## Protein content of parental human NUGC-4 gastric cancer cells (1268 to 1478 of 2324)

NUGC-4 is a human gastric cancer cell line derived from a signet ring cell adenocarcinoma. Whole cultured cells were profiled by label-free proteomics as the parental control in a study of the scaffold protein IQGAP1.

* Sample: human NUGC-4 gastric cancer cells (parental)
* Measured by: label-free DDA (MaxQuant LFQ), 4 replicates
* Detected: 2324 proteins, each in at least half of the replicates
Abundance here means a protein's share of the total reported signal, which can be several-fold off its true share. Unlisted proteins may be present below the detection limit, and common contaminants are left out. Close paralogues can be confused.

| gene name | amount (ppm) | seen in |
| --- | --- | --- |
| RANGAP1 | 73 | 4/4 |
| SEL1L3 | 73 | 4/4 |
| NDUFV2 | 73 | 4/4 |
| SPR | 73 | 4/4 |
| RALB | 73 | 3/4 |
| GALNT4 | 72 | 4/4 |
| HS2ST1 | 72 | 4/4 |
| EFHD2 | 72 | 4/4 |
| MRPS23 | 72 | 4/4 |
| CNPY3 | 72 | 4/4 |
| STXBP3 | 72 | 4/4 |
| HSP90AB2P | 72 | 4/4 |
| FLII | 72 | 4/4 |
| GDF15 | 72 | 4/4 |
| HIP1R | 72 | 4/4 |
| MT-CO1 | 72 | 4/4 |
| SRP14 | 72 | 4/4 |
| CIB1 | 72 | 4/4 |
| RUSF1 | 72 | 4/4 |
| SCAMP2 | 72 | 4/4 |
| HINT2 | 72 | 4/4 |
| FECH | 72 | 4/4 |
| ARHGEF1 | 71 | 4/4 |
| DSTN | 71 | 4/4 |
| VPS4B | 71 | 4/4 |
| ELOVL1 | 71 | 4/4 |
| GALNT7 | 71 | 4/4 |
| ECSIT | 71 | 4/4 |
| AK1 | 71 | 4/4 |
| SCAMP1 | 71 | 4/4 |
| ALG2 | 71 | 4/4 |
| TFG | 70 | 4/4 |
| EMC4 | 70 | 3/4 |
| OAT | 70 | 4/4 |
| ARMC1 | 70 | 4/4 |
| ATP6AP1 | 70 | 4/4 |
| TRIP6 | 70 | 4/4 |
| EIF3I | 70 | 4/4 |
| STARD10 | 70 | 4/4 |
| IDH3G | 69 | 3/4 |
| SLC25A20 | 69 | 4/4 |
| HNRNPD | 69 | 4/4 |
| CYBA | 69 | 3/4 |
| CYB5R1 | 69 | 4/4 |
| PLXNB2 | 69 | 4/4 |
| IST1 | 69 | 4/4 |
| ARHGEF16 | 69 | 4/4 |
| PCNP | 69 | 4/4 |
| NIT2 | 69 | 4/4 |
| ABHD16A | 68 | 4/4 |
| RPL19 | 68 | 4/4 |
| NAP1L4 | 68 | 4/4 |
| SNX27 | 68 | 4/4 |
| STX4 | 68 | 4/4 |
| ALDH5A1 | 68 | 4/4 |
| AGPAT3 | 68 | 4/4 |
| UBE2I | 68 | 4/4 |
| NME3 | 68 | 4/4 |
| COQ8A | 68 | 4/4 |
| KARS1 | 68 | 4/4 |
| VCAN | 68 | 4/4 |
| TIMM23/TIMM23B | 67 | 4/4 |
| BAIAP2 | 67 | 4/4 |
| EGFR | 67 | 4/4 |
| PSMD2 | 67 | 4/4 |
| ATXN10 | 67 | 4/4 |
| RHOC | 67 | 4/4 |
| SNX6 | 67 | 4/4 |
| PIGK | 67 | 4/4 |
| CSNK2A1/CSNK2A3 | 67 | 4/4 |
| SULT1A1/SULT1A2 | 67 | 4/4 |
| SYPL1 | 67 | 4/4 |
| BPNT2 | 67 | 4/4 |
| HNRNPF | 67 | 4/4 |
| SPATS2L | 67 | 4/4 |
| PABPC4 | 66 | 4/4 |
| PTDSS1 | 66 | 4/4 |
| TMEM245 | 66 | 4/4 |
| ME2 | 66 | 4/4 |
| SLC33A1 | 66 | 4/4 |
| CHLSN | 66 | 4/4 |
| RAB11FIP5 | 66 | 4/4 |
| ELMOD2 | 66 | 3/4 |
| USP9X | 66 | 4/4 |
| DARS2 | 66 | 4/4 |
| RBM47 | 66 | 4/4 |
| TIMM29 | 66 | 4/4 |
| AKR1C1 | 66 | 4/4 |
| STRAP | 66 | 3/4 |
| PRKAR2A | 65 | 4/4 |
| EIF3C/EIF3CL | 65 | 4/4 |
| RETREG3 | 65 | 4/4 |
| EIF3M | 65 | 4/4 |
| OXA1L | 65 | 4/4 |
| CTSH | 65 | 4/4 |
| GADD45GIP1 | 65 | 4/4 |
| CCDC124 | 65 | 4/4 |
| NDUFC2/NDUFC2-KCTD14 | 65 | 4/4 |
| NPEPPS | 64 | 4/4 |
| PRKCA | 64 | 4/4 |
| TMEM167A | 64 | 3/4 |
| MOB1A | 64 | 4/4 |
| DHODH | 64 | 4/4 |
| ABHD10 | 64 | 4/4 |
| SORD | 64 | 4/4 |
| UFD1 | 64 | 4/4 |
| UBA5 | 64 | 4/4 |
| MRPS17 | 64 | 4/4 |
| HK2 | 64 | 4/4 |
| ABCD1 | 64 | 4/4 |
| EIF3F | 63 | 4/4 |
| RAB32 | 63 | 4/4 |
| STAU1 | 63 | 4/4 |
| HPDL | 63 | 4/4 |
| DYNC1LI1 | 63 | 4/4 |
| PARL | 63 | 4/4 |
| MRPS18B | 63 | 4/4 |
| TMEM126A | 62 | 4/4 |
| COA1 | 62 | 3/4 |
| LYPLA1 | 62 | 4/4 |
| NMT1 | 62 | 4/4 |
| OTUB1 | 62 | 4/4 |
| CTSA | 62 | 4/4 |
| TMEM256 | 62 | 3/4 |
| GOLGA5 | 62 | 4/4 |
| TRABD | 62 | 4/4 |
| DIABLO | 62 | 4/4 |
| MYO1A | 62 | 4/4 |
| IBA57 | 61 | 4/4 |
| GSDMD | 61 | 4/4 |
| BIN1 | 61 | 3/4 |
| GBF1 | 61 | 4/4 |
| CPNE3 | 61 | 4/4 |
| MRPL10 | 61 | 4/4 |
| ARFGAP1 | 61 | 3/4 |
| CLN6 | 61 | 4/4 |
| GOLGA1 | 61 | 4/4 |
| TJP1 | 61 | 3/4 |
| PSMD1 | 61 | 4/4 |
| HIGD1A | 61 | 4/4 |
| ARPC5 | 61 | 4/4 |
| GLS | 61 | 3/4 |
| SEC11C | 61 | 4/4 |
| GOSR2 | 61 | 4/4 |
| CHPT1 | 61 | 4/4 |
| RIDA | 61 | 4/4 |
| SUPT16H | 60 | 4/4 |
| GOLGA2 | 60 | 4/4 |
| STOM | 60 | 4/4 |
| RPA1 | 60 | 3/4 |
| MRPS31 | 60 | 4/4 |
| OSBPL5 | 60 | 4/4 |
| CLCC1 | 60 | 4/4 |
| WDFY1 | 60 | 3/4 |
| ADAM10 | 60 | 4/4 |
| ASS1 | 60 | 4/4 |
| ARFGAP3 | 60 | 4/4 |
| CALU | 60 | 4/4 |
| LAMTOR5 | 60 | 4/4 |
| AP2A2 | 60 | 4/4 |
| ST3GAL1 | 59 | 4/4 |
| IMPDH2 | 59 | 4/4 |
| PTCD3 | 59 | 4/4 |
| ENDOD1 | 59 | 4/4 |
| DRG1 | 59 | 4/4 |
| METAP1 | 59 | 4/4 |
| DAP3 | 59 | 4/4 |
| PSMA5 | 59 | 3/4 |
| HSPH1 | 59 | 4/4 |
| RPS15 | 59 | 4/4 |
| RDH13 | 59 | 4/4 |
| AHR | 59 | 4/4 |
| TSG101 | 59 | 4/4 |
| MRPL52 | 58 | 4/4 |
| SFXN4 | 58 | 4/4 |
| SLC4A2 | 58 | 4/4 |
| PCM1 | 58 | 3/4 |
| PSMC6 | 58 | 4/4 |
| DNAAF5 | 58 | 3/4 |
| MRPL22 | 58 | 4/4 |
| PRSS8 | 58 | 4/4 |
| LRRC47 | 58 | 3/4 |
| NUP155 | 58 | 4/4 |
| RAB5B | 58 | 3/4 |
| ARPC5L | 58 | 4/4 |
| NBEAL2 | 57 | 4/4 |
| EIF2A | 57 | 4/4 |
| CTNNB1 | 57 | 4/4 |
| ERLEC1 | 57 | 4/4 |
| TOMM34 | 57 | 4/4 |
| MRPL53 | 57 | 4/4 |
| ATP6V1E1 | 57 | 4/4 |
| TOMM7 | 57 | 4/4 |
| MICOS13 | 57 | 3/4 |
| HINT1 | 57 | 4/4 |
| DGAT1 | 57 | 4/4 |
| SMC4 | 57 | 4/4 |
| TOR1AIP1 | 57 | 4/4 |
| CLPB | 57 | 4/4 |
| VTA1 | 57 | 4/4 |
| UNC93B1 | 57 | 4/4 |
| DNAJC9 | 56 | 3/4 |
| SF1 | 56 | 3/4 |
| OXSR1 | 56 | 4/4 |
| MT-ATP8 | 56 | 3/4 |
| SNRPD1 | 56 | 4/4 |
| PSMC1 | 56 | 4/4 |
| GGCX | 56 | 4/4 |
| MRPS27 | 56 | 4/4 |
| NAA15 | 56 | 4/4 |
| LARP1 | 56 | 4/4 |